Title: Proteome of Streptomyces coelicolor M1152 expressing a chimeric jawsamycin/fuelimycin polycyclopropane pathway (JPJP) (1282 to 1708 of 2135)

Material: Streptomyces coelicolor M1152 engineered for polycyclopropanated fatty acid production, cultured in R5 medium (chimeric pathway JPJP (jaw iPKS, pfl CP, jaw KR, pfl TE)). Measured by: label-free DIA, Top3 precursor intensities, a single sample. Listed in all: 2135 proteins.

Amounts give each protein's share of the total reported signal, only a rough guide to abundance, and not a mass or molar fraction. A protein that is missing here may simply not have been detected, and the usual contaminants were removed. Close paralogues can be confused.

1282. SCO1609, Uncharacterized protein: 100 ppm
1283. SCO1637, Uncharacterized protein: 100 ppm
1284. SCO1210, Putative transcriptional regulatory protein: 100 ppm
1285. SCO7300, Uncharacterized protein: 100 ppm
1286. SCO7298, Putative thioredoxin reductase: 100 ppm
1287. SCO1153, Acyl-CoA thioesterase II: 100 ppm
1288. SCO4524, Putative membrane protein: 100 ppm
1289. SCO3172, Baeyer-Villiger monooxygenase: 100 ppm
1290. SCO2377, Putative aldo/keto reductase: 100 ppm
1291. rsmI, Ribosomal RNA small subunit methyltransferase I: 100 ppm
1292. SCO7730, Uncharacterized protein: 100 ppm
1293. SCO3568, Uncharacterized protein: 100 ppm
1294. SCO6636, Bacteriophage (PhiC31) resistance gene pglZ: 100 ppm
1295. SCO2237, Putative lyase: 100 ppm
1296. SCO3541, Putative DNA polymerase: 100 ppm
1297. rex, Redox-sensing transcriptional repressor Rex: 100 ppm
1298. SCO5503, Putative acetyltransferase: 100 ppm
1299. SCO5441, Uncharacterized protein: 100 ppm
1300. SCO6540, Putative pterin-4-alpha-carbinolamine dehydratase: 100 ppm
1301. SCO3134, Putative two-component system response regulator: 100 ppm
1302. miaB, tRNA-2-methylthio-N(6)-dimethylallyladenosine synthase: 100 ppm
1303. SCO3326, Putative epimerase: 100 ppm
1304. SCO4026, Putative ATP binding protein: 100 ppm
1305. SCO6644, Putative solute-binding lipoprotein: 99 ppm
1306. SCO0401, Putative aminotransferase: 99 ppm
1307. SCO3988, Uncharacterized protein: 99 ppm
1308. SCO3582, Putative secreted protein: 99 ppm
1309. nagB, Glucosamine-6-phosphate deaminase: 99 ppm
1310. SCO1112, Putative oxidoreductase: 98 ppm
1311. SCO2521, Uncharacterized protein: 98 ppm
1312. SCO5398, Uncharacterized protein: 98 ppm
1313. SCO4890, Thymidine phosphorylase: 98 ppm
1314. SCO7002, Probable amino acid/metabolite permease: 98 ppm
1315. SCO4118, Putative tetR-family transcriptional regulator: 98 ppm
1316. SCO4927, Putative ligase: 97 ppm
1317. SCO1556, Putative acetyltransferase: 97 ppm
1318. SCO6255, Putative dehydrogenase: 97 ppm
1319. SCO2069, Uncharacterized protein: 97 ppm
1320. SCO2439, Putative calcium-binding protein: 97 ppm
1321. SCO3170, Probable 3-oxoacyl-[acyl carrier protein] reductase: 97 ppm
1322. SCO2594, Exopolysaccharide phosphotransferase SCO2594: 97 ppm
1323. SCO0168, Possible regulator protein: 97 ppm
1324. SCO1292, Putative secreted protein: 97 ppm
1325. SCO2138, Uncharacterized protein: 97 ppm
1326. SCO3831, E1-alpha branched-chain alpha keto acid dehydrogenase: 96 ppm
1327. SCO4930, Putative enoyl-CoA hydratase: 96 ppm
1328. SCO0491, Putative ABC transporter transmembrane protein: 96 ppm
1329. SCO7028, Putative sugar-binding lipoprotein: 96 ppm
1330. SCO1960, Putative hydrolase: 96 ppm
1331. SCO0977, Uncharacterized protein: 95 ppm
1332. SCO0590, Putative oxidoreductase: 95 ppm
1333. SCO1639, Peptidyl-prolyl cis-trans isomerase: 95 ppm
1334. dxs1, 1-deoxy-D-xylulose-5-phosphate synthase 1: 94 ppm
1335. SCO2127, Uncharacterized protein SCO2127: 94 ppm
1336. rlmN, Probable dual-specificity RNA methyltransferase RlmN: 94 ppm
1337. nusB, N utilization substance protein B homolog: 94 ppm
1338. SCO1039, Putative ROK family regulatory protein: 94 ppm
1339. SCO1199, Putative oxidoreductase: 93 ppm
1340. SCO3676, Putative integral membrane protein: 93 ppm
1341. SCO5551, Uncharacterized protein: 93 ppm
1342. SCO3018, Putative regulatory protein: 92 ppm
1343. SCO2776, Acetyl/propionyl CoA carboxylase, beta subunit: 91 ppm
1344. SCO3662, Uncharacterized protein: 91 ppm
1345. SCO4242, Putative membrane protein: 91 ppm
1346. SCO3151, Uncharacterized protein: 91 ppm
1347. SCO1628, Uncharacterized protein: 91 ppm
1348. lysA, Diaminopimelate decarboxylase: 90 ppm
1349. SCO1613, Putative glutamine synthetase: 90 ppm
1350. SCO5022, Putative lipoprotein: 90 ppm
1351. dapF, Diaminopimelate epimerase: 90 ppm
1352. SCO2043, Putative anthranilate synthase component I: 90 ppm
1353. SCO3093, Putative hydrolase: 90 ppm
1354. SCO6416, Putative oxidoreductase: 89 ppm
1355. SCO6092, Uncharacterized protein: 89 ppm
1356. SCO1132, Putative oxidoreductase: 89 ppm
1357. SCO6292, Putative dihydropicolinate synthase: 88 ppm
1358. nuoN, NADH-quinone oxidoreductase subunit N: 88 ppm
1359. SCO1816, Uncharacterized protein: 87 ppm
1360. SCO1987, Uncharacterized protein: 87 ppm
1361. SCO5817, Putative DNA hydrolase with mutT domain: 87 ppm
1362. SCO4389, Putative acetyltransferase: 87 ppm
1363. SCO2754, Uncharacterized protein: 87 ppm
1364. SCO6966, Putative lipase: 86 ppm
1365. SCO6626, Uncharacterized protein: 86 ppm
1366. SCO5774, Glutamate permease: 86 ppm
1367. SCO1424, Uncharacterized protein: 85 ppm
1368. SCO1410, Putative GntR-family transcriptional regulator: 85 ppm
1369. SCO2589, Putative glycosyl transferase: 85 ppm
1370. idi, Isopentenyl-diphosphate Delta-isomerase: 85 ppm
1371. SCO2125, Uncharacterized protein: 85 ppm
1372. SCO4190, Putative GntR-family transcriptional regulator: 85 ppm
1373. SCO2915, Uncharacterized protein: 85 ppm
1374. SCO2887, Putative membrane protein: 85 ppm
1375. SCO5270, Uncharacterized protein: 85 ppm
1376. pyrD, Dihydroorotate dehydrogenase (quinone): 84 ppm
1377. SCO1557, Lipoprotein: 84 ppm
1378. SCO3846, Putative FtsW/RodA/SpoVE family cell cycle protein: 84 ppm
1379. SCO4857, Putative succinate dehydrogenase membrane subunit: 84 ppm
1380. SCO1024, Uncharacterized protein: 84 ppm
1381. SCO2960, Putative integral membrane protein: 84 ppm
1382. SCO0242, Uncharacterized protein: 84 ppm
1383. SCO5844, Uncharacterized protein: 84 ppm
1384. SCO3323, Putative RNA polymerase sigma factor: 84 ppm
1385. SCO3421, Uncharacterized protein: 83 ppm
1386. SCO7631, Putative secreted protein: 83 ppm
1387. SCO3486, Putative aldehyde dehydrogenase: 83 ppm
1388. SCO6205, Putative dehydrogenase: 83 ppm
1389. SCO3964, Putative integral membrane protein: 83 ppm
1390. SCO4049, Putative antibiotic binding protein: 82 ppm
1391. SCO0907, Putative dehydrogenase: 82 ppm
1392. SCO4986, Putative D-aminoacylase: 82 ppm
1393. SCO3001, Uncharacterized protein: 82 ppm
1394. pepP2, Xaa-Pro aminopeptidase 2: 82 ppm
1395. SCO0200, Uncharacterized protein: 81 ppm
1396. SCO5493, Uncharacterized protein: 81 ppm
1397. nth, Endonuclease III: 81 ppm
1398. SCO1521, Probable transcriptional regulatory protein SCO1521: 81 ppm
1399. SCO6260, Putative sugar kinase: 81 ppm
1400. SCO7511, Glyceraldehyde-3-phosphate dehydrogenase: 81 ppm
1401. SCO2364, Uncharacterized protein: 81 ppm
1402. SCO6862, Uncharacterized protein: 80 ppm
1403. SCO0357, Probable GntR-family regulator (Putative secreted protein): 80 ppm
1404. SCO5176, Putative reductase: 80 ppm
1405. SCO2349, Uncharacterized protein: 80 ppm
1406. SCO7469, Phenylacetate-coenzyme A ligase: 80 ppm
1407. trpA, Tryptophan synthase alpha chain: 80 ppm
1408. SCO6206, Putative hydroxypyruvate isomerase: 80 ppm
1409. SCO7617, Uncharacterized protein: 80 ppm
1410. SCO2182, Putative gntR-family transcriptional regulator: 79 ppm
1411. hisN, Histidinol-phosphatase: 79 ppm
1412. SCO0297, Putative secreted protein: 79 ppm
1413. SCO1394, Putative glycosyl hydrolase: 78 ppm
1414. SCO4323, Putative hydrolase: 78 ppm
1415. SCO2940, Putative oxidoreductase: 78 ppm
1416. SCO5652, Uncharacterized protein: 78 ppm
1417. SCO4632, Putative ATP/GTP binding protein: 78 ppm
1418. SCO4043, Uncharacterized protein: 77 ppm
1419. prfA, Peptide chain release factor 1: 77 ppm
1420. SCO2968, Cell division protein FtsX: 77 ppm
1421. SCO6569, Putative secreted solute binding protein: 77 ppm
1422. SCO2301, Putative GTP cyclohydrolase 1 type 2: 76 ppm
1423. SCO3962, Prephenate dehydratase: 76 ppm
1424. SCO3833, Putative transcriptional regulator: 76 ppm
1425. SCO6106, Putative acyl-CoA dehydrogenase: 76 ppm
1426. SCO4471, Putative secreted protein: 76 ppm
1427. SCO0396, Uncharacterized protein: 76 ppm
1428. ribH, 6,7-dimethyl-8-ribityllumazine synthase: 76 ppm
1429. SCO0645, Putative Zinc-containing dehydrogenase: 75 ppm
1430. pgi1, Glucose-6-phosphate isomerase 1: 75 ppm
1431. SCO4050, Putative acetyltransferase: 75 ppm
1432. SCO4453, Uncharacterized protein: 75 ppm
1433. SCO5114, BldKC, putative ABC transport system integral membrane protein: 75 ppm
1434. SCO4213, Uncharacterized protein: 75 ppm
1435. SCO1506, Conserved ATP/GTP binding protein: 75 ppm
1436. SCO3181, Molybdopterin biosynthesis protein: 75 ppm
1437. SCO1662, Uncharacterized protein: 75 ppm
1438. SCO4821, Uncharacterized protein: 75 ppm
1439. SCO2428, Putative phosphate binding protein (Putative secreted protein): 74 ppm
1440. SCO0775, Uncharacterized protein: 74 ppm
1441. SCO3839, Uncharacterized protein: 74 ppm
1442. SCO3282, Putative precorrin-8X methylmutase: 74 ppm
1443. SCO3433, Uncharacterized protein: 74 ppm
1444. SCO4976, Uncharacterized protein: 74 ppm
1445. SCO7657, Putative secreted protein: 74 ppm
1446. SCO3144, Putative two-component system response regulator: 74 ppm
1447. argJ, Arginine biosynthesis bifunctional protein ArgJ: 74 ppm
1448. SCO5185, Putative peptidase: 74 ppm
1449. SCO4156, Putative two-component systen response regulator: 74 ppm
1450. SCO1399, Putative ATP/GTP-binding protein: 74 ppm
1451. SCO1462, Uncharacterized protein: 74 ppm
1452. SCO0803, Putative RNA polymerase sigma factor: 73 ppm
1453. SCO3395, Putative secreted protein: 73 ppm
1454. SCO6510, Uncharacterized protein: 73 ppm
1455. SCO0788, Uncharacterized protein: 73 ppm
1456. SCO7191, Putative secreted protein: 73 ppm
1457. SCO1665, Uncharacterized protein: 73 ppm
1458. SCO4359, Putative ABC transport system ATP-binding protein: 73 ppm
1459. SCO2925, Putative oxidoreductase subunit: 73 ppm
1460. SCO6755, Putative transferase: 73 ppm
1461. SCO4917, Purine nucleoside phosphorylase: 72 ppm
1462. SCO2298, KHG/KDPG aldolase: 72 ppm
1463. SCO6163, Putative sensor kinase: 72 ppm
1464. SCO6028, Putative ribonuclease: 72 ppm
1465. SCO5292, Putative ATP/GTP-binding protein: 72 ppm
1466. rpmJ1, 50S ribosomal protein L36 1: 72 ppm
1467. SCO0394, Uncharacterized protein: 72 ppm
1468. malR, HTH-type transcriptional regulator MalR: 72 ppm
1469. SCO5546, Uncharacterized protein: 72 ppm
1470. SCO3840, Uncharacterized protein: 71 ppm
1471. SCO2494, Putative pyruvate phosphate dikinase: 71 ppm
1472. SCO3393, Putative integral membrane protein: 71 ppm
1473. SCO0408, Probable methyltransferase: 71 ppm
1474. SCO3008, Putative two-component system response regulator: 71 ppm
1475. SCO3370, Putative large ATP-binding protein: 70 ppm
1476. SCO6804, Uncharacterized protein: 70 ppm
1477. SCO4882, Uncharacterized protein: 70 ppm
1478. SCO6672, Uncharacterized protein: 70 ppm
1479. SCO3675, Putative conserved secreted protein: 70 ppm
1480. SCO2836, Putative glycosyl transferase: 70 ppm
1481. SCO4140, Phosphate ABC transport system permease protein: 69 ppm
1482. SCO1956, Putative transcriptional regulator (LacI family): 69 ppm
1483. SCO7486, Putative ROK-family transcriptional regulator: 69 ppm
1484. SCO4034, RNA polymerase sigma factor: 69 ppm
1485. SCO1374, Putative secreted protein: 69 ppm
1486. SCO2975, Uncharacterized protein: 69 ppm
1487. SCO0486, Putative monooxygenase: 69 ppm
1488. SCO6068, Uncharacterized protein: 69 ppm
1489. SCO2444, Putative fatty acid synthase: 69 ppm
1490. SCO6968, Probable long-chain-fatty-acid-CoA ligase: 68 ppm
1491. nuoH, NADH-quinone oxidoreductase subunit H: 68 ppm
1492. Pop1, Uncharacterized protein: 68 ppm
1493. SCO1624, Putative acetyltransferase: 68 ppm
1494. SCO4259, Putative AAA family ATPase: 67 ppm
1495. SCO4403, Putative formyltetrahydrofolate deformylase: 67 ppm
1496. SCO2696, Putative 2-hydroxyacid-family dehydrogenase: 67 ppm
1497. SCO4692, Uncharacterized protein: 67 ppm
1498. SCO4260, Uncharacterized protein: 67 ppm
1499. SCO4801, Uncharacterized protein: 67 ppm
1500. SCO0583, Putative cytochrome P450: 67 ppm
1501. SCO1955, Putative iron sulphur binding protein: 67 ppm
1502. SCO2664, Putative sugar-binding protein: 66 ppm
1503. SCO1123, Uncharacterized protein: 66 ppm
1504. SCO2885, Alkyl hydroperoxide reductase AhpD: 66 ppm
1505. SCO2272, Binding-protein-dependent transport lipoprotein: 66 ppm
1506. SCO3324, Uncharacterized protein: 66 ppm
1507. mtnA, Methylthioribose-1-phosphate isomerase: 66 ppm
1508. dnaA, Chromosomal replication initiator protein DnaA: 66 ppm
1509. SCO3162, Putative esterase: 66 ppm
1510. SCO6631, Putative membrane protein: 65 ppm
1511. SCO3727, Putative stress response protein: 65 ppm
1512. ddl, D-alanine--D-alanine ligase: 65 ppm
1513. SCO1198, Putative acyl-CoA dehydrogenase: 65 ppm
1514. SCO5387, Uncharacterized protein: 65 ppm
1515. SCO4812, Putative integral membrane protein: 64 ppm
1516. SCO4525, Uncharacterized protein: 64 ppm
1517. SCO7353, Uncharacterized protein: 64 ppm
1518. SCO5151, Uncharacterized protein: 64 ppm
1519. pyrB, Aspartate carbamoyltransferase: 63 ppm
1520. SCO1601, Uncharacterized protein: 63 ppm
1521. SCO3621, Putative serine-threonine protein kinase: 63 ppm
1522. SCO3075, Putative transcriptional regulator: 63 ppm
1523. SCO4112, Uncharacterized protein: 63 ppm
1524. SCO2667, Uncharacterized protein: 63 ppm
1525. SCO3480, Putative racemase: 63 ppm
1526. SCO3041, Uncharacterized protein: 62 ppm
1527. SCO3340, Uncharacterized protein: 62 ppm
1528. SCO2243, Putative TetR-family transcriptional regulator: 62 ppm
1529. SCO7466, Putative ATP/GTP-binding protein: 62 ppm
1530. SCO6070, Putative secreted solute binding protein: 62 ppm
1531. SCO0676, Putative integral membrane sensor protein: 62 ppm
1532. SCO5761, Putative ATP-dependent DNA helicase: 62 ppm
1533. SCO2317, Putative methyltransferase: 62 ppm
1534. SCO1075, Putative bifunctional protein (ATP/GTP binding protein/MutT-like): 62 ppm
1535. SCO2674, Putative ABC transporter ATP-binding protein: 62 ppm
1536. argC, N-acetyl-gamma-glutamyl-phosphate reductase: 61 ppm
1537. SCO2806, Putative mutase: 61 ppm
1538. SCO1545, Putative acetyltransferase: 61 ppm
1539. SCO1389, Putative CDP-diacylglycerol--glycerol-3-phosphate 3-phosphatidyl-transferase: 61 ppm
1540. SCO5729, Uncharacterized protein: 61 ppm
1541. SCO1569, Putative oxidoreductase: 61 ppm
1542. SCO2366, Putative integral membrane protein: 61 ppm
1543. cseC, Sensor protein CseC: 61 ppm
1544. SCO6756, Putative glycosyltransferase: 61 ppm
1545. SCO3384, Uncharacterized protein: 60 ppm
1546. SCO5651, Uncharacterized protein: 60 ppm
1547. lspA, Lipoprotein signal peptidase: 60 ppm
1548. gpsA, Glycerol-3-phosphate dehydrogenase: 60 ppm
1549. SCO6776, Uncharacterized protein: 60 ppm
1550. SCO2450, Putative serine/threonine protein kinase (Regulator): 60 ppm
1551. SCO6501, Putative gas vesicle synthesis protein: 60 ppm
1552. SCO0863, Putative integral membrane protein: 60 ppm
1553. glgE1, Alpha-1,4-glucan:maltose-1-phosphate maltosyltransferase 1: 59 ppm
1554. SCO3155, Uncharacterized protein: 59 ppm
1555. SCO7630, Putative isomerase: 59 ppm
1556. SCO1145, Putative marR-family regulator: 59 ppm
1557. clpP3, ATP-dependent Clp protease proteolytic subunit 3: 59 ppm
1558. SCO2782, Putative pyridoxal-dependent decarboxylase: 59 ppm
1559. SCO0921, Uncharacterized protein: 58 ppm
1560. cysH, Phosphoadenosine phosphosulfate reductase: 58 ppm
1561. SCO2062, Uncharacterized protein: 58 ppm
1562. SCO2641, Putative resistance protein: 58 ppm
1563. era: 58 ppm
1564. SCO1026, Putative transcriptional regulatory protein: 58 ppm
1565. SCO5251, Acetyltransferase: 58 ppm
1566. SCO6121, Putative transcriptional regulator: 58 ppm
1567. SCO6686, Uncharacterized protein: 57 ppm
1568. SCO5802, Putative ATP-dependent helicase: 57 ppm
1569. SCO4945, Putative dehydrogenase: 57 ppm
1570. SCO3290, Uncharacterized protein: 57 ppm
1571. SCO3015, Putative integral membrane protein: 57 ppm
1572. SCO4804, Uncharacterized protein: 57 ppm
1573. SCO5256, Uncharacterized protein: 56 ppm
1574. SCO4899, Uncharacterized protein: 56 ppm
1575. SCO7299, Putative stress-inducible protein: 56 ppm
1576. SCO6470, Uncharacterized protein: 56 ppm
1577. SCO6474, Putative transcriptional regulator: 56 ppm
1578. SCO1348, Uncharacterized protein: 56 ppm
1579. SCO1611, Putative dehydrogenase: 55 ppm
1580. SCO4526, Uncharacterized protein: 55 ppm
1581. ruvA, Holliday junction ATP-dependent DNA helicase RuvA: 55 ppm
1582. SCO1163, Uncharacterized protein: 55 ppm
1583. SCO3133, Putative MarR-family regulator: 55 ppm
1584. SCO0780, Putative zinc-binding oxidoreductase: 55 ppm
1585. SCO3732, Putative DEAD-box RNA helicase: 55 ppm
1586. hisB, Imidazoleglycerol-phosphate dehydratase: 54 ppm
1587. arsI, Anti-sigma factor antagonist: 54 ppm
1588. SCO6643, Uncharacterized protein: 54 ppm
1589. SCO0992, Putative cysteine synthase: 54 ppm
1590. thiD, Hydroxymethylpyrimidine/phosphomethylpyrimidine kinase: 54 ppm
1591. SCO4332, Putative integral membrane ATPase: 54 ppm
1592. SCO4971, Putative dehydrogenase: 53 ppm
1593. cseB, Transcriptional regulatory protein CseB: 53 ppm
1594. SCO5414, Putative membrane protein: 53 ppm
1595. SCO4367, Putative oxidoreductase: 53 ppm
1596. SCO7173, Putative transcriptional regulator: 53 ppm
1597. SCO6062, Putative ABC transporter ATP-binding subunit: 53 ppm
1598. SCO1969, Methylated-DNA--protein-cysteine methyltransferase: 53 ppm
1599. SCO6091, Putative integral membrane protein: 53 ppm
1600. SCO4282, Putative dimeric protein: 52 ppm
1601. SCO0489, Uncharacterized protein: 52 ppm
1602. SCO6670, Putative glucosidase: 52 ppm
1603. SCO2223, Putative tetR-family transcriptional regulator: 52 ppm
1604. pdxH, Pyridoxine/pyridoxamine 5'-phosphate oxidase: 52 ppm
1605. SCO2078, Putative membrane protein: 51 ppm
1606. SCO2663, Putative secreted protein: 51 ppm
1607. SCO6570, Putative oxidoreductase: 51 ppm
1608. SCO5759, Uncharacterized protein: 51 ppm
1609. SCO4290, Putative possible trehalose-phosphate synthase: 51 ppm
1610. SCO0795, Uncharacterized protein: 51 ppm
1611. SCO5015, Putative secreted protein: 51 ppm
1612. SCO2157, Putative aminotransferase: 50 ppm
1613. SCO0512, Putative regulatory protein: 50 ppm
1614. SCO6760, Putative phytoene synthase: 50 ppm
1615. ispF, 2-C-methyl-D-erythritol 2,4-cyclodiphosphate synthase: 50 ppm
1616. SCO6729, Putative membrane protein: 50 ppm
1617. SCO5464, SCO5464 protein: 50 ppm
1618. SCO5268, Uncharacterized protein: 50 ppm
1619. SCO1404, Uncharacterized protein: 50 ppm
1620. SCO4990, Uncharacterized protein: 50 ppm
1621. SCO4984, Putative aminotransferase: 50 ppm
1622. SCO4788, Putative ntegral membrane protein: 50 ppm
1623. SCO1134, Putative oxidoreductase, iron-sulphur binding subunit: 50 ppm
1624. SCO4128, Putative membrane protein: 50 ppm
1625. SCO4969, Putative regulatory protein: 49 ppm
1626. SCO3102, Eukaryotic-type protein kinase: 49 ppm
1627. SCO2238, NAD(+) synthase (Glutamine-hydrolysing): 49 ppm
1628. SCO4355, Putative nucleotidyltransferase: 49 ppm
1629. SCO0526, Possible oxidoreductase: 49 ppm
1630. SCO0630, Putative acetyltransferase: 49 ppm
1631. SCO3190, Large-conductance mechanosensitive channel: 49 ppm
1632. SCO6120, Uncharacterized protein: 49 ppm
1633. SCO2517, Putative two-component system response regulator: 49 ppm
1634. SCO6323, Putative tetR-family regulatory protein: 49 ppm
1635. SCO2878, Uncharacterized protein: 49 ppm
1636. SCO4397, Putative ABC transport system ATP-binding protein: 49 ppm
1637. SCO2624, Putative integral membrane protein: 48 ppm
1638. SCO3644, Putative lipase/esterase: 48 ppm
1639. SCO2225, Putative isomerase: 48 ppm
1640. SCO3097, Putative secreted protein: 48 ppm
1641. SCO2813, Uncharacterized protein: 48 ppm
1642. SCO0427, Putative hydrolase: 48 ppm
1643. SCO4168, Putative oxidoreductase: 48 ppm
1644. SCO2464, Putative ABC transporter: 48 ppm
1645. SCO6218, Putative phosphatase: 48 ppm
1646. gpmI, 2,3-bisphosphoglycerate-independent phosphoglycerate mutase: 48 ppm
1647. nrdB, Ribonucleoside-diphosphate reductase subunit beta: 48 ppm
1648. SCO7418, Putative cytochrome P450-family protein: 48 ppm
1649. SCO7193, Uncharacterized protein: 48 ppm
1650. SCO2576, Phosphoglycerate mutase: 47 ppm
1651. SCO5406, Uncharacterized protein: 47 ppm
1652. SCO4742, Uncharacterized protein: 47 ppm
1653. SCO2461, Putative secreted protein: 47 ppm
1654. SCO5661, Uncharacterized protein: 47 ppm
1655. SCO1672, Uncharacterized protein: 47 ppm
1656. SCO7221, Putative polyketide synthase: 47 ppm
1657. SCO3179, Molybdenum cofactor biosynthesis protein (Putative secreted protein): 47 ppm
1658. SCO4264, Putative aminoglycoside phosphotransferase: 47 ppm
1659. SCO2942, Putative oxidoreductase: 47 ppm
1660. SCO1620, Glycine betaine transport system permease protein: 47 ppm
1661. SCO3412, UPF0145 protein SCO3412: 47 ppm
1662. SCO2010, Putative branched chain amino acid transport permease: 47 ppm
1663. SCO7323, Anti-sigma factor antagonist: 46 ppm
1664. SCO0222, Putative acetyltransferase: 46 ppm
1665. SCO5097, Short-chain oxidoreductase: 46 ppm
1666. SCO0505, Putative large, multifunctional secreted protein: 46 ppm
1667. SCO2271, Uncharacterized protein: 46 ppm
1668. SCO7809, Putative TetR-family transcriptional regulator: 45 ppm
1669. SCO6572, Putative glycosyl hydrolase (Putative secreted protein): 45 ppm
1670. SCO2110, Putative eukaryotic-type serine/threonine protein kinase: 45 ppm
1671. SCO1759, Putative transferase: 45 ppm
1672. SCO0996, Putative lipoprotein: 44 ppm
1673. SCO4628, Uncharacterized HTH-type transcriptional regulator SCO4628: 44 ppm
1674. SCO5995, Putative secreted protein: 44 ppm
1675. tilS, tRNA(Ile)-lysidine synthase: 44 ppm
1676. SCO2827, Uncharacterized protein: 44 ppm
1677. SCO1767, Putative DNA hydrolase: 44 ppm
1678. SCO6412, Putative aminotransferase: 44 ppm
1679. SCO5490, Uncharacterized protein: 44 ppm
1680. SCO6627, Uncharacterized protein: 44 ppm
1681. relA, GTP pyrophosphokinase: 44 ppm
1682. SCO5865, Uncharacterized protein: 44 ppm
1683. SCO5542, Uncharacterized protein: 44 ppm
1684. SCO3977, Putative protease (Putative secreted protein): 44 ppm
1685. folE, GTP cyclohydrolase 1: 44 ppm
1686. SCO2096, Putative membrane protein: 44 ppm
1687. SCO5901, Uncharacterized RNA methyltransferase SCO5901: 44 ppm
1688. SCO5695, Putative zinc metalloprotease SCO5695: 43 ppm
1689. SCO2828, Probable amino acid ABC transporter protein, solute-binding component: 43 ppm
1690. SCO3259, KorSA, regulatory protein: 43 ppm
1691. SCO0736, Putative secreted protein: 43 ppm
1692. SCO1133, Putative oxidoreductase, molybdopterin binding subunit: 43 ppm
1693. SCO5420, Cholesterol esterase: 43 ppm
1694. SCO2120, Putative two-component system regulator: 43 ppm
1695. rsmH, Ribosomal RNA small subunit methyltransferase H: 43 ppm
1696. SCO6153, Putative regulatory protein: 43 ppm
1697. SCO2733, Uncharacterized protein: 43 ppm
1698. SCO5872, Putative turgor pressure regulator: 42 ppm
1699. psuG, Pseudouridine-5'-phosphate glycosidase: 42 ppm
1700. SCO4123, Putative two-component system response regulator: 42 ppm
1701. SCO4401, Putative lipoprotein: 42 ppm
1702. SCO5738, Uncharacterized zinc protease SCO5738: 42 ppm
1703. Pop3, Beta-ketoacyl-ACP reductase: 42 ppm
1704. SCO5874, Putative membrane protein: 42 ppm
1705. SCO6057, Putative ATP/GTP-binding integral membrane protein: 42 ppm
1706. SCO1091, Putative acetyltransferase: 42 ppm
1707. SCO4096, ATP-dependent RNA helicase: 42 ppm
1708. SCO4224, Uncharacterized protein: 42 ppm